CELE_Y69A2AR.28, PEST proteolytic signal-containing nuclear protein in Caenorhabditis elegans [Q95XH0]

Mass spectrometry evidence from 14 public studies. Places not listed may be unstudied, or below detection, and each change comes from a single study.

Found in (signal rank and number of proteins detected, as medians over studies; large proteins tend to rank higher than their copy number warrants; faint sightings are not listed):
  whole body — rank 1400 of 4900 (4 studies, 1100 to 2000)
  embryo — rank 1100 of 1900 (1 study)
  whole organism — rank 2000 of 3800 (5 studies, 400 to 2700)
  whole animal — rank 2000 of 3300 (2 studies, 1500 to 2500)
  young adult — rank 2600 of 5400 (1 study)

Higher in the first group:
  adult day 10 vs adult day 1 [single whole adult Caenorhabditis elegans worms]: 1.7× (n=10)
  adult day 10 vs adult day 5 [single whole adult Caenorhabditis elegans worms]: 1.5× (n=10)
  day 5 vs day 1 of adulthood, wild type [whole adult C. elegans worms]: 2× (n=4)
  daf-2(e1370) vs wild type, both at day 15 of adulthood [whole adult C. elegans worms]: 1.6× (n=4)
  adult day 12 vs adult day 2, both control RNAi [whole adult Caenorhabditis elegans worms fed E. coli HT115]: 1.7× (n=5)